Protein abundance in a C57BL/6J mouse liver digest used as a mass spectrometry quality-control standard (1 to 256 of 3848)

Liver tissue from C57BL/6J mice was lysed in urea and thiourea, digested with trypsin, and kept as a shared peptide standard. The standard was injected repeatedly on different days with data-independent acquisition to track instrument performance. Because every run analyses the same digest, these levels describe typical mouse liver protein content rather than any experimental condition.

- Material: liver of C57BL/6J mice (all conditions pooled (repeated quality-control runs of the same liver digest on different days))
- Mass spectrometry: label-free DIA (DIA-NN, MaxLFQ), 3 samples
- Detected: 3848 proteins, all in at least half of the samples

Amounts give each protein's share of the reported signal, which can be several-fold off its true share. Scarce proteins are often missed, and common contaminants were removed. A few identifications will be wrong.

| rank | gene | protein name | share (%) |
| --- | --- | --- | --- |
| 1 | Cps1 | Carbamoyl-phosphate synthase [ammonia], mitochondrial | 2.4 |
| 2 | Ass1 | Argininosuccinate synthase | 2 |
| 3 | H2bc14/H2bc9/H2bc18/… | Histone H2B type 1-M | 1.7 |
| 4 | Adh1 | Alcohol dehydrogenase 1 | 1.6 |
| 5 | H2ac20/Hist2h2aa1 | Histone H2A type 2-C | 1.5 |
| 6 | Fabp1 | Fatty acid-binding protein, liver | 1.4 |
| 7 | H4c1 | Histone H4 | 1.2 |
| 8 | Rgn | Regucalcin | 1.2 |
| 9 | Hbb-b1 | Hemoglobin subunit beta-1 | 1.2 |
| 10 | H3c2 | Histone H3.2 | 0.99 |
| 11 | Gstm1 | Glutathione S-transferase Mu 1 | 0.98 |
| 12 | Gapdh | Glyceraldehyde-3-phosphate dehydrogenase | 0.97 |
| 13 | Ca3 | Carbonic anhydrase 3 | 0.95 |
| 14 | Eef1a1 | Elongation factor 1-alpha 1 | 0.9 |
| 15 | Bhmt2 | S-methylmethionine--homocysteine S-methyltransferase BHMT2 | 0.87 |
| 16 | Aldob | Fructose-bisphosphate aldolase B | 0.87 |
| 17 | Bhmt | Betaine--homocysteine S-methyltransferase 1 | 0.87 |
| 18 | Sord | Sorbitol dehydrogenase | 0.78 |
| 19 | Atp5f1a | ATP synthase F(1) complex subunit alpha, mitochondrial | 0.7 |
| 20 | Gsta3 | Glutathione S-transferase A3 | 0.69 |
| 21 | Otc | Ornithine transcarbamylase, mitochondrial | 0.67 |
| 22 | Acaa2 | 3-ketoacyl-CoA thiolase, mitochondrial | 0.64 |
| 23 | Ahcy | Adenosylhomocysteinase | 0.61 |
| 24 | Mdh1 | Malate dehydrogenase, cytoplasmic | 0.57 |
| 25 | Arg1 | Arginase-1 | 0.56 |
| 26 | Actb | Actin, cytoplasmic 1 | 0.56 |
| 27 | Hba | Hemoglobin subunit alpha | 0.56 |
| 28 | Aldh2 | Aldehyde dehydrogenase, mitochondrial | 0.55 |
| 29 | Akr1c6 | Estradiol 17 beta-dehydrogenase 5 | 0.53 |
| 30 | Aldh1l1 | Cytosolic 10-formyltetrahydrofolate dehydrogenase | 0.53 |
| 31 | Atp5f1b | ATP synthase F(1) complex catalytic subunit beta, mitochondrial | 0.52 |
| 32 | Ces1d | Carboxylesterase 1D | 0.51 |
| 33 | Gnmt | Glycine N-methyltransferase | 0.51 |
| 34 | Prdx1 | Peroxiredoxin-1 | 0.51 |
| 35 | Sod1 | Superoxide dismutase [Cu-Zn] | 0.48 |
| 36 | Rida | 2-iminobutanoate/2-iminopropanoate deaminase | 0.43 |
| 37 | Ugt1a7 | UDP-glucuronosyltransferase 1A7 | 0.41 |
| 38 | Got2 | Aspartate aminotransferase, mitochondrial | 0.4 |
| 39 | Glud1 | Glutamate dehydrogenase 1, mitochondrial | 0.4 |
| 40 | Hspe1 | 10 kDa heat shock protein, mitochondrial | 0.4 |
| 41 | Hmgcs2 | Hydroxymethylglutaryl-CoA synthase, mitochondrial | 0.39 |
| 42 | Prdx6 | Peroxiredoxin-6 | 0.39 |
| 43 | Fah | Fumarylacetoacetase | 0.39 |
| 44 | Gstm3 | Glutathione S-transferase Mu 3 | 0.38 |
| 45 | Gstm2 | Glutathione S-transferase Mu 2 | 0.37 |
| 46 | H1-4 | Histone H1.4 | 0.37 |
| 47 | Hpd | 4-hydroxyphenylpyruvate dioxygenase | 0.36 |
| 48 | Uox | Uricase | 0.36 |
| 49 | Mat1a | S-adenosylmethionine synthase isoform type-1 | 0.35 |
| 50 | Ldha | L-lactate dehydrogenase A chain | 0.35 |
| 51 | Idh1 | Isocitrate dehydrogenase [NADP] cytoplasmic | 0.35 |
| 52 | Mtco2 | Cytochrome c oxidase subunit 2 | 0.35 |
| 53 | Cyb5a | Cytochrome b5 | 0.34 |
| 54 | Cat | Catalase | 0.34 |
| 55 | Gpx1 | Glutathione peroxidase 1 | 0.34 |
| 56 | Selenbp2 | Selenium-binding protein 2 | 0.33 |
| 57 | Sardh | Sarcosine dehydrogenase, mitochondrial | 0.32 |
| 58 | Slc25a5 | ADP/ATP translocase 2 | 0.29 |
| 59 | Mif | Macrophage migration inhibitory factor | 0.28 |
| 60 | Mgst1 | Microsomal glutathione S-transferase 1 | 0.28 |
| 61 | Ddt | D-dopachrome decarboxylase | 0.28 |
| 62 | Fbp1 | Fructose-1,6-bisphosphatase 1 | 0.28 |
| 63 | Aldh1b1 | Aldehyde dehydrogenase X, mitochondrial | 0.27 |
| 64 | Scp2 | Sterol carrier protein 2 | 0.26 |
| 65 | Krt8 | Keratin, type II cytoskeletal 8 | 0.25 |
| 66 | Etfa | Electron transfer flavoprotein subunit alpha, mitochondrial | 0.25 |
| 67 | Etfb | Electron transfer flavoprotein subunit beta | 0.25 |
| 68 | Ces3b | Carboxylesterase 3B | 0.25 |
| 69 | Asl | Argininosuccinate lyase | 0.24 |
| 70 | Atp5mf | ATP synthase F(0) complex subunit f, mitochondrial | 0.24 |
| 71 | Pc | Pyruvate carboxylase, mitochondrial | 0.23 |
| 72 | Bdh1 | D-beta-hydroxybutyrate dehydrogenase, mitochondrial | 0.23 |
| 73 | Ehhadh | Peroxisomal bifunctional enzyme | 0.22 |
| 74 | H1-3 | Histone H1.3 | 0.22 |
| 75 | Hspd1 | 60 kDa heat shock protein, mitochondrial | 0.22 |
| 76 | Cyp2e1 | Cytochrome P450 2E1 | 0.21 |
| 77 | Pcbd1 | Pterin-4-alpha-carbinolamine dehydratase | 0.21 |
| 78 | Tst | Thiosulfate sulfurtransferase | 0.2 |
| 79 | Mdh2 | Malate dehydrogenase, mitochondrial | 0.2 |
| 80 | Hspa5 | Endoplasmic reticulum chaperone BiP | 0.2 |
| 81 | Slc25a3 | Solute carrier family 25 member 3 | 0.19 |
| 82 | Aldh4a1 | Delta-1-pyrroline-5-carboxylate dehydrogenase, mitochondrial | 0.19 |
| 83 | Hsp90ab1 | Heat shock protein HSP 90-beta | 0.19 |
| 84 | Ppia | Peptidyl-prolyl cis-trans isomerase A | 0.19 |
| 85 | Aldh6a1 | Methylmalonate-semialdehyde/malonate-semialdehyde dehydrogenase [acylating], mitochondrial | 0.19 |
| 86 | Hsd11b1 | 11-beta-hydroxysteroid dehydrogenase 1 | 0.19 |
| 87 | Aldh1a7 | Aldehyde dehydrogenase, cytosolic 1 | 0.19 |
| 88 | Eno1 | Alpha-enolase | 0.19 |
| 89 | Nme2 | Nucleoside diphosphate kinase B | 0.18 |
| 90 | Cox4i1 | Cytochrome c oxidase subunit 4 isoform 1, mitochondrial | 0.18 |
| 91 | Hspa1l | Heat shock 70 kDa protein 1-like | 0.18 |
| 92 | Dbi | Acyl-CoA-binding protein | 0.18 |
| 93 | Cyp2d10 | Cytochrome P450 2D10 | 0.17 |
| 94 | Cox5a | Cytochrome c oxidase subunit 5A, mitochondrial | 0.17 |
| 95 | Acat1 | Acetyl-CoA acetyltransferase, mitochondrial | 0.17 |
| 96 | Atp5po | ATP synthase peripheral stalk subunit OSCP, mitochondrial | 0.17 |
| 97 | Pgrmc1 | Membrane-associated progesterone receptor component 1 | 0.17 |
| 98 | P4hb | Protein disulfide-isomerase | 0.17 |
| 99 | Acsl1 | Long-chain-fatty-acid--CoA ligase 1 | 0.17 |
| 100 | Pdia3 | Protein disulfide-isomerase A3 | 0.17 |
| 101 | Eno2 | Gamma-enolase | 0.17 |
| 102 | Atp5f1c | ATP synthase F(1) complex subunit gamma, mitochondrial | 0.16 |
| 103 | Hsp90b1 | Endoplasmin | 0.16 |
| 104 | Inmt | Indolethylamine N-methyltransferase | 0.16 |
| 105 | Gstz1 | Maleylacetoacetate isomerase | 0.16 |
| 106 | Hspa8 | Heat shock cognate 71 kDa protein | 0.16 |
| 107 | Txn | Thioredoxin | 0.16 |
| 108 | Esd | S-formylglutathione hydrolase | 0.16 |
| 109 | Tubb4b | Tubulin beta-4B chain | 0.16 |
| 110 | Rdh7 | Retinol dehydrogenase 7 | 0.15 |
| 111 | Alb | Albumin | 0.15 |
| 112 | Ces3a | Carboxylesterase 3A | 0.15 |
| 113 | Qdpr | Dihydropteridine reductase | 0.15 |
| 114 | Got1 | Aspartate aminotransferase, cytoplasmic | 0.15 |
| 115 | Atp5pb | ATP synthase peripheral stalk subunit b, mitochondrial | 0.14 |
| 116 | Abhd14b | Putative protein-lysine deacylase ABHD14B | 0.14 |
| 117 | Ugt2b17 | UDP-glucuronosyltransferase 2B17 | 0.14 |
| 118 | Aldh1a1 | Aldehyde dehydrogenase 1A1 | 0.14 |
| 119 | Gstp2 | Glutathione S-transferase P 2 | 0.14 |
| 120 | Gstp1 | Glutathione S-transferase P 1 | 0.14 |
| 121 | Echs1 | Enoyl-CoA hydratase, mitochondrial | 0.14 |
| 122 | Rps3a | Small ribosomal subunit protein eS1 | 0.14 |
| 123 | Cox6c | Cytochrome c oxidase subunit 6C | 0.14 |
| 124 | Hspa9 | Stress-70 protein, mitochondrial | 0.14 |
| 125 | Tpi1 | Triosephosphate isomerase | 0.14 |
| 126 | Calr | Calreticulin | 0.14 |
| 127 | Tkfc | Triokinase/FMN cyclase | 0.14 |
| 128 | Glul | Glutamine synthetase | 0.13 |
| 129 | Uroc1 | Urocanate hydratase | 0.13 |
| 130 | Acox1 | Peroxisomal acyl-coenzyme A oxidase 1 | 0.13 |
| 131 | Hadhb | Trifunctional enzyme subunit beta, mitochondrial | 0.13 |
| 132 | Rps18 | Small ribosomal subunit protein uS13 | 0.13 |
| 133 | Cth | Cystathionine gamma-lyase | 0.13 |
| 134 | Gcdh | Glutaryl-CoA dehydrogenase, mitochondrial | 0.13 |
| 135 | Pah | Phenylalanine-4-hydroxylase | 0.13 |
| 136 | Haao | 3-hydroxyanthranilate 3,4-dioxygenase | 0.13 |
| 137 | Urah | 5-hydroxyisourate hydrolase | 0.13 |
| 138 | Krt18 | Keratin, type I cytoskeletal 18 | 0.13 |
| 139 | Gstt1 | Glutathione S-transferase theta-1 | 0.13 |
| 140 | Ppib | Peptidyl-prolyl cis-trans isomerase B | 0.13 |
| 141 | Sult1a1 | Sulfotransferase 1A1 | 0.12 |
| 142 | Acads | Short-chain specific acyl-CoA dehydrogenase, mitochondrial | 0.12 |
| 143 | Ugt1a1 | UDP-glucuronosyltransferase 1A1 | 0.12 |
| 144 | Rpl27a | Large ribosomal subunit protein uL15 | 0.12 |
| 145 | Ces2c | Acylcarnitine hydrolase | 0.12 |
| 146 | Mthfd1 | C-1-tetrahydrofolate synthase, cytoplasmic | 0.12 |
| 147 | Kyat3 | Kynurenine--oxoglutarate transaminase 3 | 0.12 |
| 148 | Selenbp1 | Methanethiol oxidase | 0.12 |
| 149 | Hgd | Homogentisate 1,2-dioxygenase | 0.12 |
| 150 | Gpd1 | Glycerol-3-phosphate dehydrogenase [NAD(+)], cytoplasmic | 0.12 |
| 151 | Pbld1 | Phenazine biosynthesis-like domain-containing protein 1 | 0.12 |
| 152 | Tuba1a | Tubulin alpha-1A chain | 0.12 |
| 153 | Ywhab | 14-3-3 protein beta/alpha | 0.12 |
| 154 | Glo1 | Lactoylglutathione lyase | 0.12 |
| 155 | Hadh | Hydroxyacyl-coenzyme A dehydrogenase, mitochondrial | 0.12 |
| 156 | Acat2 | Acetyl-CoA acetyltransferase, cytosolic | 0.12 |
| 157 | Adk | Adenosine kinase | 0.12 |
| 158 | Fmo3 | Flavin-containing monooxygenase 3 | 0.12 |
| 159 | Pecr | Peroxisomal trans-2-enoyl-CoA reductase | 0.12 |
| 160 | Acadm | Medium-chain specific acyl-CoA dehydrogenase, mitochondrial | 0.12 |
| 161 | Aldh7a1 | Alpha-aminoadipic semialdehyde dehydrogenase | 0.12 |
| 162 | Rps9 | Small ribosomal subunit protein uS4 | 0.12 |
| 163 | Rps25 | Small ribosomal subunit protein eS25 | 0.12 |
| 164 | Uqcrc1 | Cytochrome b-c1 complex subunit 1, mitochondrial | 0.12 |
| 165 | Cox5b | Cytochrome c oxidase subunit 5B, mitochondrial | 0.12 |
| 166 | Ces2a | Pyrethroid hydrolase Ces2a | 0.11 |
| 167 | Decr1 | 2,4-dienoyl-CoA reductase [(3E)-enoyl-CoA-producing], mitochondrial | 0.11 |
| 168 | Suclg1 | Succinate--CoA ligase [ADP/GDP-forming] subunit alpha, mitochondrial | 0.11 |
| 169 | Dmgdh | Dimethylglycine dehydrogenase, mitochondrial | 0.11 |
| 170 | Pygl | Glycogen phosphorylase, liver form | 0.11 |
| 171 | Acsl5 | Long-chain-fatty-acid--CoA ligase 5 | 0.11 |
| 172 | Rpl27 | Large ribosomal subunit protein eL27 | 0.11 |
| 173 | Atp5mg | ATP synthase F(0) complex subunit g, mitochondrial | 0.11 |
| 174 | Fmo5 | Flavin-containing monooxygenase 5 | 0.11 |
| 175 | Ephx2 | Bifunctional epoxide hydrolase 2 | 0.11 |
| 176 | Rps15a | Small ribosomal subunit protein uS8 | 0.11 |
| 177 | Tkt | Transketolase | 0.11 |
| 178 | Eef2 | Elongation factor 2 | 0.11 |
| 179 | Rps4x | Small ribosomal subunit protein eS4 | 0.11 |
| 180 | Cyb5r3 | NADH-cytochrome b5 reductase 3 | 0.11 |
| 181 | Fabp5 | Fatty acid-binding protein 5 | 0.11 |
| 182 | Prdx5 | Peroxiredoxin-5, mitochondrial | 0.1 |
| 183 | Rpl18 | Large ribosomal subunit protein eL18 | 0.1 |
| 184 | Dlst | Dihydrolipoyllysine-residue succinyltransferase component of 2-oxoglutarate dehydrogenase complex, mitochondrial | 0.1 |
| 185 | Hsd17b4 | Peroxisomal multifunctional enzyme type 2 | 0.1 |
| 186 | Sec14l2 | SEC14-like protein 2 | 0.1 |
| 187 | Sod2 | Superoxide dismutase [Mn], mitochondrial | 0.1 |
| 188 | Cyp2d26 | Cytochrome P450 2D26 | 0.099 |
| 189 | Rps28 | Small ribosomal subunit protein eS28 | 0.099 |
| 190 | Rps13 | Small ribosomal subunit protein uS15 | 0.099 |
| 191 | Hal | Histidine ammonia-lyase | 0.098 |
| 192 | Pgk1 | Phosphoglycerate kinase 1 | 0.098 |
| 193 | Cyc1 | Cytochrome c1, heme protein, mitochondrial | 0.097 |
| 194 | Acadl | Long-chain specific acyl-CoA dehydrogenase, mitochondrial | 0.096 |
| 195 | Ak2 | Adenylate kinase 2, mitochondrial | 0.096 |
| 196 | Akr1d1 | Aldo-keto reductase family 1 member D1 | 0.096 |
| 197 | Ndufa4 | Cytochrome c oxidase subunit NDUFA4 | 0.096 |
| 198 | Cltc | Clathrin heavy chain 1 | 0.094 |
| 199 | Rpl21 | Large ribosomal subunit protein eL21 | 0.093 |
| 200 | Cox7a2 | Cytochrome c oxidase subunit 7A2, mitochondrial | 0.093 |
| 201 | Rps26 | Small ribosomal subunit protein eS26 | 0.092 |
| 202 | Rpl22 | Large ribosomal subunit protein eL22 | 0.092 |
| 203 | Atp5me | ATP synthase F(0) complex subunit e, mitochondrial | 0.091 |
| 204 | Grhpr | Glyoxylate reductase/hydroxypyruvate reductase | 0.091 |
| 205 | Tmem205 | Transmembrane protein 205 | 0.091 |
| 206 | Aldh9a1 | 4-trimethylaminobutyraldehyde dehydrogenase | 0.091 |
| 207 | Por | NADPH--cytochrome P450 reductase | 0.091 |
| 208 | Rplp2 | Large ribosomal subunit protein P2 | 0.09 |
| 209 | H1-0 | Histone H1.0 | 0.089 |
| 210 | Cyp27a1 | Sterol 26-hydroxylase, mitochondrial | 0.089 |
| 211 | Nipsnap1 | Protein NipSnap homolog 1 | 0.089 |
| 212 | Rps27a | Ubiquitin-ribosomal protein eS31 fusion protein | 0.088 |
| 213 | Tubb2a | Tubulin beta-2A chain | 0.088 |
| 214 | Adh5 | Alcohol dehydrogenase class-3 | 0.088 |
| 215 | Cyp3a11 | Cytochrome P450 3A11 | 0.088 |
| 216 | Rpl6 | Large ribosomal subunit protein eL6 | 0.088 |
| 217 | Sdhb | Succinate dehydrogenase [ubiquinone] iron-sulfur subunit, mitochondrial | 0.088 |
| 218 | Hagh | Hydroxyacylglutathione hydrolase, mitochondrial | 0.088 |
| 219 | Blvrb | Flavin reductase (NADPH) | 0.087 |
| 220 | Aldh8a1 | 2-aminomuconic semialdehyde dehydrogenase | 0.087 |
| 221 | Pygb | Glycogen phosphorylase, brain form | 0.086 |
| 222 | Pebp1 | Phosphatidylethanolamine-binding protein 1 | 0.086 |
| 223 | Prdx3 | Thioredoxin-dependent peroxide reductase, mitochondrial | 0.086 |
| 224 | Acsm1 | Acyl-coenzyme A synthetase ACSM1, mitochondrial | 0.085 |
| 225 | Bphl | Serine hydrolase BPHL | 0.085 |
| 226 | Eif4a1 | Eukaryotic initiation factor 4A-I | 0.085 |
| 227 | Hadha | Trifunctional enzyme subunit alpha, mitochondrial | 0.085 |
| 228 | Atp5pf | ATP synthase peripheral stalk subunit F6, mitochondrial | 0.085 |
| 229 | Rps3 | Small ribosomal subunit protein uS3 | 0.084 |
| 230 | Acsf2 | Medium-chain acyl-CoA ligase ACSF2, mitochondrial | 0.084 |
| 231 | Ppa1 | Inorganic pyrophosphatase | 0.084 |
| 232 | Hnrnpa2b1 | Heterogeneous nuclear ribonucleoproteins A2/B1 | 0.084 |
| 233 | Cbr1 | Carbonyl reductase [NADPH] 1 | 0.084 |
| 234 | Acaa1b | 3-ketoacyl-CoA thiolase B, peroxisomal | 0.084 |
| 235 | Comt | Catechol O-methyltransferase | 0.084 |
| 236 | Rpl3 | Large ribosomal subunit protein uL3 | 0.083 |
| 237 | Fasn | Fatty acid synthase | 0.083 |
| 238 | Hsd17b10 | 3-hydroxyacyl-CoA dehydrogenase type-2 | 0.083 |
| 239 | Rpl14 | Large ribosomal subunit protein eL14 | 0.083 |
| 240 | Ces1 | Liver carboxylesterase 1 | 0.083 |
| 241 | Cyp2c54 | Cytochrome P450 2C54 | 0.083 |
| 242 | Abcd3 | ATP-binding cassette sub-family D member 3 | 0.083 |
| 243 | Sdha | Succinate dehydrogenase [ubiquinone] flavoprotein subunit, mitochondrial | 0.083 |
| 244 | Atp5pd | ATP synthase peripheral stalk subunit d, mitochondrial | 0.082 |
| 245 | Ugt2a3 | UDP-glucuronosyltransferase 2A3 | 0.082 |
| 246 | Ces1f | Carboxylesterase 1F | 0.082 |
| 247 | Pklr | Pyruvate kinase PKLR | 0.082 |
| 248 | Phb2 | Prohibitin-2 | 0.081 |
| 249 | Top2b | DNA topoisomerase 2-beta | 0.081 |
| 250 | Agxt | Alanine--glyoxylate aminotransferase | 0.081 |
| 251 | Rpl26 | Large ribosomal subunit protein uL24 | 0.08 |
| 252 | Park7 | Parkinson disease protein 7 homolog | 0.08 |
| 253 | Aco1 | Cytoplasmic aconitate hydratase | 0.079 |
| 254 | Rpl35a | Large ribosomal subunit protein eL33 | 0.079 |
| 255 | Fau | Ubiquitin-like FUBI-ribosomal protein eS30 fusion protein | 0.079 |
| 256 | Rpl7 | Large ribosomal subunit protein uL30 | 0.079 |

Among the most abundant proteins are classic hepatocyte enzymes: the urea-cycle enzymes carbamoyl-phosphate synthase 1, argininosuccinate synthase, ornithine transcarbamylase and arginase-1 rank near the top, alongside the methyl-group enzymes Bhmt, Gnmt, Ahcy and Mat1a. Hemoglobin chains reflect blood retained in the liver, and the high histone signal comes from whole-tissue lysis. Values are each protein's share of the total protein signal, not absolute amounts. The three replicates are repeat injections of a single digest, so they reflect technical rather than biological variation.